== H16_B0857 Polyketide cyclase in Cupriavidus necator ==

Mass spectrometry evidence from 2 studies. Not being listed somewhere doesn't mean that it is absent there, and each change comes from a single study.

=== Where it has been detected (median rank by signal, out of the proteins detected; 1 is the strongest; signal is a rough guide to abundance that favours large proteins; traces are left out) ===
- cultured cells; no. 540 of 4100 (1 study)

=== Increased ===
- 5% CO2 vs 0.05% CO2 [Cupriavidus necator H16 strain 2071 autotrophic cultures]: 5-fold (n=3)

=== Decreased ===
- dilution rate 0.25 per h vs 0.05 per h, both fructose-limited [Cupriavidus necator H16 cells from substrate-limited chemostats]: 2.9-fold (n=4)